**Fkbp1b Peptidyl-prolyl cis-trans isomerase FKBP1B in Mus musculus [Q9Z2I2]**

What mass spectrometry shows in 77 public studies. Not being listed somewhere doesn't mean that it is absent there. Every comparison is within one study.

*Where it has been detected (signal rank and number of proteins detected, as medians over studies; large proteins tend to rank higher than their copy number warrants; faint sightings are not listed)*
- dorsal root ganglion; no. 1600 of 8800 (2 studies, 1100 to 2000)
- sciatic nerve; no. 1300 of 6400 (5 studies, 1000 to 2200)
- MIN6 cells; no. 1800 of 8300 (1 study)
- pluripotent stem cells; no. 1800 of 7000 (1 study)
- peritoneal macrophages; no. 2100 of 6800 (1 study)
- cerebral cortex; no. 2300 of 6700 (6 studies, 950 to 4200)
- hippocampus; no. 2100 of 5900 (14 studies, middle half 1800 to 2900)
- cortical neurons; no. 2100 of 5500 (2 studies, 1500 to 2800)
- peripheral nerve; no. 1600 of 2900 (1 study)
- hippocampal CA pyramidal cell layer; no. 1800 of 3800 (1 study)
- cerebellum; no. 2700 of 6900 (3 studies, 1200 to 2800)
- spinal cord; no. 1900 of 3500 (3 studies, 260 to 2700)
- dentate gyrus; no. 2300 of 4700 (1 study)
- brain; no. 2700 of 5700 (16 studies, middle half 1900 to 3400)
- pancreatic islets; no. 3300 of 8500 (2 studies, 2000 to 4600)
- olfactory bulb; no. 2200 of 3600 (1 study)
- hypothalamus; no. 3100 of 6300 (5 studies, 1400 to 3900)
- frontal cortex; no. 3200 of 5400 (2 studies, 1900 to 4500)
- BV-2 cells; no. 4000 of 8100 (1 study)
- Hoxb8-derived macrophages; no. 3300 of 5100 (2 studies, 3000 to 3600)
- bone marrow-derived macrophages; no. 3700 of 6200 (3 studies, 3300 to 4300)
- corpus callosum; no. 3400 of 5100 (2 studies, 2900 to 3900)
- cultured microglia; no. 4300 of 7000 (1 study)
- neuroblastoma tumor; no. 5100 of 8200 (2 studies, 3500 to 6700)
- retina; no. 5000 of 7700 (1 study)
- primary neurons; no. 5800 of 9200 (1 study)

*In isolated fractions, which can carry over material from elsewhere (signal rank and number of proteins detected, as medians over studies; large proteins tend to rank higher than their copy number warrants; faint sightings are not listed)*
- cortical neuron neurites, neurites; no. 570 of 4500 (1 study)
- inferior colliculus, synaptosome-enriched P2 fraction; no. 1100 of 4700 (1 study)
- bone marrow, membranes; no. 1500 of 8900 (1 study)
- cortical neuron soma, soma; no. 1300 of 5800 (1 study)

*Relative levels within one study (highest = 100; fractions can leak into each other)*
- BV-2 cells 100, cultured microglia 99, microglia 17
- dorsal root ganglion 100, sciatic nerve 89, dorsal spinal cord 65

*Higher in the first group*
- 14-week-old vs 4-week-old females [sciatic nerve of C57BL/6J mice]: 1.7× (n=3)

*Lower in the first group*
- GATA-2 -77 enhancer mutant vs wild type [FACS-sorted blood progenitor cells from mice]: 2.2× (n=3)
- beta-cell Vps41 knockout vs floxed control [pancreatic islets of female mice]: 3.7× (n=3)
- spared nerve injury vs sham surgery, 14 days after [sciatic nerve of 4-week-old male mice]: 1.8× (n=6)

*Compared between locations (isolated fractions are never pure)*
- dorsal spinal cord vs dorsal root ganglia [Mus musculus]: 1.5× lower (n=6)